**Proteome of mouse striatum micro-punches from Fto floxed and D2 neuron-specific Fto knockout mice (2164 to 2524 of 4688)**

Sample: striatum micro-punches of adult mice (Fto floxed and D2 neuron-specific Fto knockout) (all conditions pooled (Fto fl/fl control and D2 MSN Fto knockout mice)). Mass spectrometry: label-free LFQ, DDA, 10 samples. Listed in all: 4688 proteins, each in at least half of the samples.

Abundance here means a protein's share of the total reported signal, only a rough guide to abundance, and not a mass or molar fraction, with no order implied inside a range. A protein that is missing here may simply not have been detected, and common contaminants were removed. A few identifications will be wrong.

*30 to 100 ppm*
ATP-binding cassette sub-family D member 3 (Abcd3) [P55096]; Lysophosphatidylserine lipase ABHD12 (Abhd12) [Q99LR1]; BRISC complex subunit Abraxas 2 (Abraxas2) [Q3TCJ1]; Golgi resident protein GCP60 (Acbd3) [Q8BMP6]; Apoptotic chromatin condensation inducer in the nucleus (Acin1) [Q9JIX8]; Disintegrin and metalloproteinase domain-containing protein 23 (Adam23) [Q9R1V7]; Adhesion G protein-coupled receptor B1 (Adgrb1) [Q3UHD1]; ATPase family gene 2 protein homolog A (Afg2a/Katnal2) [Q3UMC0]; Arf-GAP domain and FG repeat-containing protein 2 (Agfg2) [Q80WC7]; Protein argonaute-2 (Ago2) [Q8CJG0]; 1-acyl-sn-glycerol-3-phosphate acyltransferase delta (Agpat4) [Q8K4X7]; Ahnak2 [F7DBB3]; A-kinase anchor protein 7 isoform alpha (Akap7) [O55074]; 1,5-anhydro-D-fructose reductase (Akr1e2) [Q9DCT1]; RAC-gamma serine/threonine-protein kinase (Akt3) [Q9WUA6]; Rabankyrin-5 (Ankfy1) [Q810B6]; Ankyrin repeat and MYND domain-containing protein 2 (Ankmy2) [Q3TPE9]; Annexin A3 (Anxa3) [O35639]; AP-3 complex subunit beta-1 (Ap3b1) [Q9Z1T1]; Rho guanine nucleotide exchange factor 12 (Arhgef12) [Q8R4H2]; ADP-ribosylation factor-like protein 8B (Arl8b) [Q9CQW2]; Damage-control phosphatase ARMT1 (Armt1) [A6H630]; Arylsulfatase B (Arsb) [P50429].
Argininosuccinate lyase (Asl) [Q91YI0]; Phospholipid-transporting ATPase (Atp9a) [A2AQC3]; Ataxin-2 (Atxn2) [O70305]; Barrier-to-autointegration factor (Banf1) [O54962]; Apoptosis regulator BAX (Bax) [Q07813]; Brain-enriched guanylate kinase-associated protein (Begain) [Q68EF6]; Flavin reductase (NADPH) (Blvrb) [Q923D2]; BRO1 domain-containing protein BROX (Brox) [Q8K2Q7]; eIF5-mimic protein 2 (Bzw1) [Q9CQC6]; Calumenin (Calu) [Q6XLQ8]; Calcium/calmodulin-dependent protein kinase kinase 1 (Camkk1) [Q8VBY2]; Calmodulin-regulated spectrin-associated protein 1 (Camsap1) [A2AHC3]; Calpain-5 (Capn5) [O08688]; E3 ubiquitin-protein ligase CBL (Cbl) [P22682]; Coiled-coil domain-containing protein 127 (Ccdc127) [Q3TC33]; CDP-diacylglycerol--inositol 3-phosphatidyltransferase (Cdipt) [Q8VDP6]; Cyclin-dependent kinase 17 (Cdk17) [Q8K0D0]; Cyclin-dependent kinase-like 5 (Cdkl5) [Q3UTQ8]; Charged multivesicular body protein 6 (Chmp6) [P0C0A3]; Muscarinic acetylcholine receptor M4 (Chrm4) [P32211]; Mitochondrial disaggregase (Clpb) [Q60649]; Calsyntenin-1 (Clstn1) [Q9EPL2]; COMM domain-containing protein 10 (Commd10) [Q8JZY2].
Coatomer subunit gamma-1 (Copg1) [Q9QZE5]; COP9 signalosome complex subunit 7b (Cops7b) [Q8BV13]; Ubiquinone biosynthesis monooxygenase COQ6, mitochondrial (Coq6) [Q8R1S0]; Cleavage stimulation factor subunit 2 (Cstf2) [Q8BIQ5]; Cytoplasmic FMR1-interacting protein 1 (Cyfip1) [Q7TMB8]; Disheveled-associated activator of morphogenesis 1 (Daam1) [Q8BPM0]; Dystroglycan 1 (Dag1) [Q62165]; m7GpppX diphosphatase (Dcps) [Q9DAR7]; RNA helicase (Ddx19b) [Q8R3C7]; Diacylglycerol kinase zeta (Dgkz) [Q80UP3]; D-glutamate cyclase, mitochondrial (Dglucy) [Q8BH86]; Dehydrogenase/reductase SDR family member 7 (Dhrs7) [Q9CXR1]; Protein diaphanous homolog 1 (Diaph1) [O08808]; Dystrophia myotonica WD repeat-containing protein (Dmwd) [Q08274]; DnaJ homolog subfamily A member 3, mitochondrial (Dnaja3) [Q99M87]; DnaJ homolog subfamily A member 4 (Dnaja4) [Q9JMC3]; DnaJ homolog subfamily B member 4 (Dnajb4) [Q9D832]; Dedicator of cytokinesis protein 4 (Dock4) [P59764]; Dedicator of cytokinesis protein 9 (Dock9) [Q8BIK4]; Thymidylate kinase (Dtymk) [P97930]; Double zinc ribbon and ankyrin repeat-containing protein 1 (Dzank1) [Q8C008]; Proteasome adapter and scaffold protein ECM29 (Ecpas) [Q6PDI5]; Ephrin-B3 (Efnb3) [O35393].
Eukaryotic translation initiation factor 2A (Eif2a) [Q8BJW6]; Eukaryotic translation initiation factor 4 gamma 2 (Eif4g2) [Q62448]; Eukaryotic translation initiation factor 4 gamma 3 (Eif4g3) [Q80XI3]; Eukaryotic translation initiation factor 6 (Eif6) [O55135]; Engulfment and cell motility protein 2 (Elmo2) [Q8BHL5]; Emerin (Emd) [O08579]; Echinoderm microtubule-associated protein-like 2 (Eml2) [Q7TNG5]; Protein enabled homolog (Enah) [Q03173]; Endoplasmic reticulum-Golgi intermediate compartment protein 1 (Ergic1) [Q9DC16]; ERI1 exoribonuclease 3 (Eri3) [Q8C460]; Exocyst complex component 1 (Exoc1) [Q6P1Y9]; Exocyst complex component 5 (Exoc5) [Q3TPX4]; Protein FAM131B (Fam131b) [Q3TY60]; Soluble lamin-associated protein of 75 kDa (Fam169a) [Q5XG69]; Protein FAM171B (Fam171b) [Q14CH0]; Ubiquitin-like FUBI-ribosomal protein eS30 fusion protein (Fau) [P62862]; Fermitin family homolog 2 (Fermt2) [Q8CIB5]; Formin-like protein 2 (Fmnl2) [A2APV2]; Gamma-aminobutyric acid receptor subunit alpha-2 (Gabra2) [P26048]; Transcriptional repressor p66-beta (Gatad2b) [Q8VHR5]; Glutaryl-CoA dehydrogenase, mitochondrial (Gcdh) [Q60759]; Glutamate--cysteine ligase regulatory subunit (Gclm) [O09172]; Glycerophosphodiester phosphodiesterase 1 (Gde1) [Q9JL56].
Golgi to ER traffic protein 4 homolog (Get4) [Q9D1H7]; FAD-linked sulfhydryl oxidase ALR (Gfer) [P56213]; Elongation factor G, mitochondrial (Gfm1) [Q8K0D5]; GDP-mannose 4,6 dehydratase (Gmds) [Q8K0C9]; Mannose-1-phosphate guanylyltransferase regulatory subunit alpha (Gmppa) [Q922H4]; Golgin subfamily A member 2 (Golga2) [Q921M4]; Golgin A3 (Golga3) [E9QP99]; G-protein coupled receptor family C group 5 member B (Gprc5b) [Q923Z0]; Glutathione synthetase (Gss) [P51855]; Glutathione S-transferase kappa 1 (Gstk1) [Q9DCM2]; H2B.U histone 2 (H2bu2/H2bc26/H2bc21) [Q9D2U9]; Hydroxyacyl-coenzyme A dehydrogenase, mitochondrial (Hadh) [Q61425]; Histone deacetylase 2 (Hdac2/Hdac1) [P70288]; Protein Hikeshi (Hikeshi) [Q9DD02]; Huntingtin-interacting protein 1 (Hip1) [Q8VD75]; Histamine N-methyltransferase (Hnmt) [Q91VF2]; Hydroxysteroid dehydrogenase-like protein 2 (Hsdl2) [Q2TPA8]; Serine protease HTRA2, mitochondrial (Htra2) [Q9JIY5]; Iron-sulfur cluster assembly factor IBA57, mitochondrial (Iba57) [Q8CAK1]; Inosine-5'-monophosphate dehydrogenase 2 (Impdh2) [P24547]; Immunity-related GTPase family Q protein (Irgq) [Q8VIM9]; Integrin alpha-V (Itgav) [P43406]; Integral membrane protein 2B (Itm2b) [O89051].
Intersectin-2 (Itsn2) [Q9Z0R6]; Junction plakoglobin (Jup) [Q02257]; A-type voltage-gated potassium channel KCND2 (Kcnd2) [Q9Z0V2]; Kynurenine--oxoglutarate transaminase 3 (Kyat3) [Q71RI9]; L-2-hydroxyglutarate dehydrogenase, mitochondrial (L2hgdh) [Q91YP0]; Ragulator complex protein LAMTOR2 (Lamtor2) [Q9JHS3]; Ragulator complex protein LAMTOR5 (Lamtor5) [Q9D1L9]; LETM1 domain-containing protein 1 (Letmd1) [Q924L1]; Lipopolysaccharide-responsive and beige-like anchor protein (Lrba) [Q9ESE1]; LYR motif-containing protein 4 (Lyrm4) [Q8K215]; Melanoma-associated antigen D1 (Maged1) [Q9QYH6]; Mitogen-activated protein kinase 4 (Mapk4/Mapk6) [Q6P5G0]; Muscleblind-like protein 2 (Mbnl2) [Q8C181]; Magnesium-dependent phosphatase 1 (Mdp1) [Q9D967]; Enoyl-[acyl-carrier-protein] reductase, mitochondrial (Mecr) [Q9DCS3]; Methionine aminopeptidase 2 (Metap2) [O08663]; Monoglyceride lipase (Mgll) [O35678]; Ubiquitin carboxyl-terminal hydrolase MINDY-1 (Mindy1) [Q76LS9]; Adenylyltransferase and sulfurtransferase MOCS3 (Mocs3) [A2BDX3]; Protein MON2 homolog (Mon2) [Q80TL7]; Methylthioribose-1-phosphate isomerase (Mri1) [Q9CQT1]; NADH-ubiquinone oxidoreductase chain 4 (Mtnd4) [P03911]; E3 ubiquitin-protein ligase MYCBP2 (Mycbp2) [Q7TPH6].
Unconventional myosin-Ib (Myo1b) [P46735]; N-alpha-acetyltransferase 15, NatA auxiliary subunit (Naa15) [Q80UM3]; Nuclear receptor coactivator 5 (Ncoa5) [Q91W39]; Nuclear distribution protein nudE-like 1 (Ndel1) [Q9ERR1]; NADH dehydrogenase [ubiquinone] 1 beta subcomplex subunit 6 (Ndufb6) [Q3UIU2]; Deaminated glutathione amidase (Nit1) [Q8VDK1]; Nucleolar protein 58 (Nop58) [Q6DFW4]; Cytosolic 5'-nucleotidase 3A (Nt5c3a) [Q9D020]; 5'-nucleotidase domain-containing protein 3 (Nt5dc3) [Q3UHB1]; 5'-nucleotidase (Nt5e) [Q61503]; NT-3 growth factor receptor (Ntrk3) [Q6VNS1]; Nuclear ubiquitous casein and cyclin-dependent kinase substrate 1 (Nucks1) [Q80XU3]; Bis(5'-nucleosyl)-tetraphosphatase [asymmetrical] (Nudt2) [P56380]; Protein numb homolog (Numb) [Q9QZS3]; 3-phosphoinositide-dependent protein kinase 1 (Pdpk1) [Q9Z2A0]; Proenkephalin-B (Pdyn) [O35417]; PiggyBac transposable element-derived protein 5 (Pgbd5) [D3YZI9]; Phosphatidylinositol 3-kinase catalytic subunit type 3 (Pik3c3) [Q6PF93]; Phosphatidylinositol transfer protein beta isoform (Pitpnb) [P53811]; Pleckstrin homology domain containing, family A member 5 (Plekha5) [E9Q6H8]; Phospholipid phosphatase-related protein type 3 (Plppr3) [Q7TPB0]; Plexin-A2 (Plxna2) [P70207]; Plexin-B1 (Plxnb1) [Q8CJH3].
Mitochondrial-processing peptidase subunit alpha (Pmpca) [Q9DC61]; Pinin (Pnn) [O35691]; Calcium-independent phospholipase A2-gamma (Pnpla8) [Q8K1N1]; Polyribonucleotide nucleotidyltransferase 1, mitochondrial (Pnpt1) [Q8K1R3]; Peptidyl-prolyl cis-trans isomerase F, mitochondrial (Ppif) [Q99KR7]; Protein phosphatase 1G (Ppm1g) [Q61074]; Palmitoyl-protein thioesterase 1 (Ppt1) [O88531]; PRA1 family protein 2 (Praf2) [Q9JIG8]; Prickle-like protein 2 (Prickle2) [Q80Y24]; Ribose-phosphate pyrophosphokinase 1 (Prps1) [Q9D7G0]; PH and SEC7 domain-containing protein 1 (Psd) [Q5DTT2]; 26S proteasome non-ATPase regulatory subunit 8 (Psmd8) [Q9CX56]; Phosphoserine phosphatase (Psph) [Q99LS3]; Prostaglandin E synthase 2 (Ptges2) [Q8BWM0]; Prostaglandin reductase 2 (Ptgr2) [Q8VDQ1]; Protein tyrosine phosphatase type IVA 2 (Ptp4a2) [O70274]; Ester hydrolase C11orf54 homolog (Q91V76); Rab11 family-interacting protein 2 (Rab11fip2) [G3XA57]; Ras GTPase-activating protein 1 (Rasa1) [E9PYG6]; Ras-specific guanine nucleotide-releasing factor 2 (Rasgrf2) [P70392]; Histone-binding protein RBBP4 (Rbbp4) [Q60972]; Receptor expression-enhancing protein 2 (Reep2) [Q8VCD6]; Regulator of G-protein signaling 14 (Rgs14) [P97492].
mRNA cap guanine-N(7) methyltransferase (Rnmt) [Q9D0L8]; Large ribosomal subunit protein eL21 (Rpl21) [O09167]; Large ribosomal subunit protein eL33 (Rpl35a) [O55142]; Large ribosomal subunit protein P1 (Rplp1) [P47955]; Small ribosomal subunit protein uS12 (Rps23) [P62267]; RNA transcription, translation and transport factor protein (RTRAF) [Q9CQE8]; RWD domain-containing protein 1 (Rwdd1) [Q9CQK7]; Scaffold attachment factor B1 (Safb) [D3YXK2]; Spliceosome associated factor 3, U4/U6 recycling protein (Sart3) [Q9JLI8]; N-terminal kinase-like protein (Scyl1) [Q9EQC5]; Syndecan-3 (Sdc3) [Q64519]; Epimerase family protein SDR39U1 (Sdr39u1) [Q5M8N4]; SEC24 homolog B, COPII coat complex component (Sec24b) [Q80ZX0]; Alpha-1-antitrypsin 1-1 (Serpina1a/Serpina1c) [P07758]; Small G protein signaling modulator 1 (Sgsm1) [Q8BPQ7]; Mitochondrial outer membrane protein SLC25A46 (Slc25a46) [Q9CQS4]; Mitochondrial nicotinamide adenine dinucleotide transporter SLC25A51 (Slc25a51) [Q5HZI9]; Sodium/hydrogen exchanger 6 (Slc9a6) [A1L3P4]; Stromal membrane-associated protein 2 (Smap2) [Q7TN29]; SWI/SNF complex subunit SMARCC2 (Smarcc2) [Q6PDG5]; SWI/SNF-related matrix-associated actin-dependent regulator of chromatin subfamily D member 3 (Smarcd3) [Q6P9Z1]; Acid sphingomyelinase-like phosphodiesterase 3b (Smpdl3b) [P58242]; Synaptosomal-associated protein 29 (Snap29) [Q9ERB0].
U1 small nuclear ribonucleoprotein 70 kDa (Snrnp70) [Q62376]; Small nuclear ribonucleoprotein Sm D3 (Snrpd3) [P62320]; Alpha-1-syntrophin (Snta1) [Q61234]; Beta-1-syntrophin (Sntb1) [Q99L88]; SPARC-like protein 1 (Sparcl1) [P70663]; Cytospin-B (Specc1) [Q5SXY1]; Somatostatin (Sst) [P60041]; START domain-containing protein 10 (Stard10) [Q9JMD3]; STE20/SPS1-related proline-alanine-rich protein kinase (Stk39) [Q9Z1W9]; Synaptic vesicle 2-related protein (Svop) [Q8BFT9]; Synapse-associated protein 1 (Syap1) [Q9D5V6]; Tubulin-specific chaperone D (Tbcd) [Q8BYA0]; Transcription elongation regulator 1 (Tcerg1) [Q8CGF7]; Tudor and KH domain-containing protein (Tdrkh) [Q80VL1]; Threonine synthase-like 1 (Thnsl1) [Q8BH55]; Thrombospondin type-1 domain-containing protein 7A (Thsd7a) [Q69ZU6]; Mitochondrial import inner membrane translocase subunit Tim10 B (Timm10b) [Q9WV96]; Mitochondrial import inner membrane translocase subunit Tim29 (Timm29) [Q8BGX2]; Mitochondrial import inner membrane translocase subunit Tim8 B (Timm8b) [P62077]; Transmembrane emp24 domain-containing protein 10 (Tmed10) [Q9D1D4]; Transmembrane protein 263 (Tmem263) [Q9DAM7]; 182 kDa tankyrase-1-binding protein (Tnks1bp1) [P58871]; Mitochondrial import receptor subunit TOM6 homolog (Tomm6) [Q9CQN3].
Tripeptidyl-peptidase 1 (Tpp1) [O89023]; Trafficking protein particle complex subunit 9 (Trappc9) [Q3U0M1]; Hamartin (Tsc1) [Q9EP53]; Thioredoxin domain-containing protein 5 (Txndc5) [Q91W90]; Ubiquitin-like protein 4A (Ubl4a) [P21126]; Ubiquitin carboxyl-terminal hydrolase isozyme L5 (Uchl5) [Q9WUP7]; Ubiquitin-fold modifier-conjugating enzyme 1 (Ufc1) [Q9CR09]; Vacuolar protein sorting-associated protein 16 homolog (Vps16) [Q920Q4]; Syndetin (Vps50) [Q8CI71]; Vacuolar protein sorting-associated protein 53 homolog (Vps53) [Q8CCB4]; WASH complex subunit 2 (Washc2) [Q6PGL7]; WD repeat-containing protein 54 (Wdr54) [Q9R0D8]; WAS/WASL-interacting protein family member 2 (Wipf2) [Q6PEV3]; WD repeat domain phosphoinositide-interacting protein 2 (Wipi2) [Q80W47]; BUB3-interacting and GLEBS motif-containing protein ZNF207 (Znf207) [Q9JMD0].

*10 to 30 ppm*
Phosphatidylserine lipase ABHD16A (Abhd16a) [Q9Z1Q2]; Arf-GAP with coiled-coil, ANK repeat and PH domain-containing protein 2 (Acap2) [Q6ZQK5]; 1-acyl-sn-glycerol-3-phosphate acyltransferase alpha (Agpat1) [O35083]; Agrin (Agrn) [A2ASQ1]; A-kinase anchor protein 9 (Akap9) [Q70FJ1]; Amyloid beta precursor like protein 2 (Aplp2) [Q06335]; DCC-interacting protein 13-beta (Appl2) [Q8K3G9]; Serine/threonine-protein kinase A-Raf (Araf) [P04627]; ADP-ribosylation factor GTPase-activating protein 2 (Arfgap2) [Q99K28].
Brefeldin A-inhibited guanine nucleotide-exchange protein 2 (Arfgef2) [A2A5R2]; Armadillo repeat-containing protein 8 (Armc8) [Q9DBR3]; ArfGAP with SH3 domain, ankyrin repeat and PH domain 2 (Asap2) [E9PX52]; B-cell lymphoma/leukemia 11B (Bcl11b) [Q99PV8]; Dual E2 ubiquitin-conjugating enzyme/E3 ubiquitin-protein ligase BIRC6 (Birc6) [O88738]; Bone morphogenetic protein receptor type-2 (Bmpr2) [O35607]; Coiled-coil domain-containing protein 124 (Ccdc124) [Q9D8X2]; Coiled-coil domain-containing protein 92 (Ccdc92) [Q8VDN4]; Cell division cycle 5-like protein (Cdc5l) [Q6A068].
Cell death-inducing p53-target protein 1 (Cdip1) [Q9DB75]; Charged multivesicular body protein 1a (Chmp1a) [Q921W0]; UMP-CMP kinase 2, mitochondrial (Cmpk2) [Q3U5Q7]; CKLF-like MARVEL transmembrane domain-containing protein 5 (Cmtm5) [Q9D6G9]; Bifunctional coenzyme A synthase (Coasy) [Q9DBL7]; Cytochrome c oxidase subunit 7C, mitochondrial (Cox7c) [P17665]; CXXC motif containing zinc binding protein (Czib) [Q8BHG2]; Phospholipase DDHD1 (Ddhd1) [Q80YA3]; ATP-dependent RNA helicase DDX42 (Ddx42) [Q810A7].
Trans-1,2-dihydrobenzene-1,2-diol dehydrogenase (Dhdh) [Q9DBB8]; DnaJ homolog subfamily B member 6 (Dnajb6) [O54946]; Enhancer of mRNA-decapping protein 4 (Edc4) [Q3UJB9]; Translation initiation factor eIF2B subunit beta (Eif2b2) [Q99LD9]; Eukaryotic translation initiation factor 3 subunit K (Eif3k) [Q9DBZ5]; Elongator complex protein 1 (Elp1) [Q7TT37]; Ectonucleoside triphosphate diphosphohydrolase 2 (Entpd2) [O55026]; EPM2A-interacting protein 1 (Epm2aip1) [Q8VEH5]; Persulfide dioxygenase ETHE1, mitochondrial (Ethe1) [Q9DCM0].
Exocyst complex component 6B (Exoc6b) [A6H5Z3]; 40-kDa huntingtin-associated protein (F8a1) [Q00558]; RNA-binding protein FXR2 (Fxr2) [Q9WVR4]; Galactokinase (Galk1) [Q9R0N0]; GRIP and coiled-coil domain-containing protein 2 (Gcc2) [Q8CHG3]; PDZ domain-containing protein GIPC1 (Gipc1) [Q9Z0G0]; G-protein coupled receptor 37-like 1 (Gpr37l1) [Q99JG2]; G-protein-signaling modulator 1 (Gpsm1) [Q6IR34]; Beta-adrenergic receptor kinase 1 (Grk2) [Q99MK8].
General transcription factor II-I (Gtf2i) [Q9ESZ8]; Guanylate cyclase soluble subunit alpha-2 (Gucy1a2) [F8VQK3]; Histidine--tRNA ligase, mitochondrial (Hars2) [Q99KK9]; Potassium/sodium hyperpolarization-activated cyclic nucleotide-gated channel 1 (Hcn1) [O88704]; 5'-deoxynucleotidase HDDC2 (Hddc2) [Q3SXD3]; E3 ubiquitin-protein ligase HECW2 (Hecw2) [Q6I6G8]; Isoleucine--tRNA ligase, cytoplasmic (Iars1) [Q8BU30]; Insulin-degrading enzyme (Ide) [Q9JHR7]; Inosine-5'-monophosphate dehydrogenase 1 (Impdh1) [P50096].
Phosphatidylinositide phosphatase SAC2 (Inpp5f) [Q8CDA1]; Importin-4 (Ipo4) [Q8VI75]; Junctophilin-3 (Jph3) [Q9ET77]; ATP-sensitive inward rectifier potassium channel 10 (Kcnj10) [Q9JM63]; UPF0606 protein KIAA1549 (Kiaa1549) [Q68FD9]; Kinesin-associated protein 3 (Kifap3) [P70188]; GTPase KRas (Kras) [P32883]; Leucine carboxyl methyltransferase 1 (Lcmt1) [A2RTH5]; Malignant T-cell-amplified sequence 1 (Mcts1) [Q9DB27].
Mitochondrial pyruvate carrier 1 (Mpc1) [P63030]; Ribosome-recycling factor, mitochondrial (Mrrf) [Q9D6S7]; Myb-binding protein 1A (Mybbp1a) [Q7TPV4]; Nectin-1 (Nectin1) [Q9JKF6]; NFU1 iron-sulfur cluster scaffold homolog, mitochondrial (Nfu1) [Q9QZ23]; Glycylpeptide N-tetradecanoyltransferase 2 (Nmt2) [O70311]; Nuclear receptor-binding protein (Nrbp1) [Q99J45]; NACHT and WD repeat domain-containing protein 2 (Nwd2) [Q6P5U7]; OCIA domain-containing protein 2 (Ociad2) [Q9D8W7].
Optic atrophy 3 protein homolog (Opa3) [Q505D7]; 5-oxoprolinase (Oplah) [Q8K010]; Protocadherin alpha C2 (Pcdhac2) [Q91Y09]; Pyruvate dehydrogenase phosphatase regulatory subunit, mitochondrial (Pdpr) [Q7TSQ8]; Phosphoribosylformylglycinamidine synthase (Pfas) [Q5SUR0]; Membrane-associated progesterone receptor component 2 (Pgrmc2) [Q80UU9]; Phosphoinositide 3-kinase regulatory subunit 4 (Pik3r4) [Q8VD65]; PITH domain-containing protein 1 (Pithd1) [Q8BWR2]; Polymerase delta-interacting protein 3 (Poldip3) [Q8BG81].
Protein phosphatase 1B (Ppm1b) [P36993]; Serine/threonine-protein phosphatase 2A 56 kDa regulatory subunit beta isoform (Ppp2r5b) [Q6PD28]; Serine/threonine-protein phosphatase 6 regulatory subunit 3 (Ppp6r3) [Q922D4]; cAMP-dependent protein kinase type I-beta regulatory subunit (Prkar1b) [P12849]; Putative peptidyl-tRNA hydrolase PTRHD1 (Ptrhd1) [D3Z4S3]; 6-pyruvoyl tetrahydrobiopterin synthase (Pts) [Q9R1Z7]; Uncharacterized protein C1orf198 homolog (Q8C3W1); Ras-related protein Rab-4A (Rab4a) [P56371]; Ras-related C3 botulinum toxin substrate 3 (Rac3) [P60764].
Ral GTPase-activating protein subunit alpha-1 (Ralgapa1) [Q6GYP7]; RAS protein activator like 2 (Rasal2) [D3YUS5]; Mitochondrial Rho GTPase 1 (Rhot1) [Q8BG51]; RAB7A-interacting MON1-CCZ1 complex subunit 1 (Rimoc1) [Q8BR90]; Large ribosomal subunit protein eL29 (Rpl29) [P47915]; Regulatory-associated protein of mTOR (Rptor) [Q8K4Q0]; Small COPII coat GTPase SAR1A (Sar1a) [P36536]; Syntenin-1 (Sdcbp) [O08992]; Protein transport protein Sec23A (Sec23a) [Q01405].
SH3 and multiple ankyrin repeat domains protein 1 (Shank1) [D3YZU1]; Solute carrier family 12 member 6 (Slc12a6) [Q924N4]; Sorbitol dehydrogenase (Sord) [Q64442]; Spartin (Spart) [Q8R1X6]; Signal recognition particle subunit SRP68 (Srp68) [Q8BMA6]; Striatin-interacting proteins 2 (Strip2) [Q8C9H6]; Syntaxin-6 (Stx6) [Q9JKK1]; Sulfotransferase 4A1 (Sult4a1) [P63046]; Synaptotagmin-17 (Syt17) [Q920M7].
E3 ubiquitin-protein ligase TRIM32 (Trim32) [Q8CH72]; Transient receptor potential cation channel subfamily V member 2 (Trpv2) [Q9WTR1]; UDP-N-acetylhexosamine pyrophosphorylase-like protein 1 (Uap1l1) [Q3TW96]; Ubiquitin recognition factor in ER-associated degradation protein 1 (Ufd1) [P70362]; Vesicle-associated membrane protein 1 (Vamp1) [Q62442]; Vesicle-associated membrane protein 7 (Vamp7) [P70280]; WW domain-binding protein 11 (Wbp11) [Q923D5]; Methylosome protein WDR77 (Wdr77) [Q99J09].